== PE 18:0_24:5 ==

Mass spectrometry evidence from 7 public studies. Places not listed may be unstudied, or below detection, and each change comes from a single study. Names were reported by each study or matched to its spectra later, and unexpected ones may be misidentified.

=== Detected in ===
* PANC-1 cells (Homo sapiens) [2 studies]
* liver (Mus musculus) [2 studies]
* MIA PaCa-2 cells (Homo sapiens) [1 study]
* Hep3B cells (Homo sapiens) [1 study]
* adrenal gland (Mus musculus) [1 study]
* brain (Mus musculus) [1 study]
* testis (Mus musculus) [1 study]
* basal ganglia (Mus musculus) [1 study]
* cerebellum (Mus musculus) [1 study]
* cerebral cortex (Mus musculus) [1 study]
* hippocampus (Mus musculus) [1 study]
* hypothalamus (Mus musculus) [1 study]
* medulla (Mus musculus) [1 study]
* midbrain (Mus musculus) [1 study]
* olfactory bulb (Mus musculus) [1 study]
* pons (Mus musculus) [1 study]
* thalamus (Mus musculus) [1 study]
* lung airways (Mus musculus) [1 study]

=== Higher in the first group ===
* Fads2 knockout vs wild type — liver of 8-10 week old male C57BL/6J mice — 1.6× (n=3)
* Fads2 knockout vs wild type — testis of 8-10 week old male C57BL/6J mice — 1.8× (n=3)

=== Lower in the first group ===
* 16 weeks vs 3 weeks old — cerebellum of male and female C57BL/6NCrl mice — 68× (n=16)
* 16 weeks vs 3 weeks old — cerebral cortex of male and female C57BL/6NCrl mice — 3.6× (n=16)
* gemcitabine-resistant vs control — human Panc1 pancreatic ductal adenocarcinoma cells — 2× (n=3)

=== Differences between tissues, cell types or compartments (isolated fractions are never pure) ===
* cerebellum vs cerebral cortex, both 16 weeks old — Mus musculus — 67× lower (n=16)